TCDM_08492 (BRCT domain-containing protein) in Trypanosoma cruzi [V5BGQ7]

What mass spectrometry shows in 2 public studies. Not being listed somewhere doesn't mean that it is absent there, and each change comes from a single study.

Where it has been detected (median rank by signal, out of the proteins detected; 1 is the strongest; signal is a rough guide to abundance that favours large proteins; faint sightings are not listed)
cultured cells	no. 1900 of 3500 (2 studies)
cultured cells (Trypanosoma cruzi with Rattus norvegicus)	no. 2000 of 3100 (1 study)

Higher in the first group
cell-derived trypomastigotes vs epimastigotes [Trypanosoma cruzi Sylvio X10 cell culture-derived trypomastigotes from infected H9-C2 cardiomyocyte cultures vs Trypanosoma cruzi Sylvio X10 epimastigotes from axenic culture]: 1.6x (n=4)

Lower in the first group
metacyclic trypomastigotes vs epimastigotes [Trypanosoma cruzi Sylvio X10 metacyclic trypomastigotes purified from culture vs Trypanosoma cruzi Sylvio X10 epimastigotes from axenic culture]: 1.5x (n=4)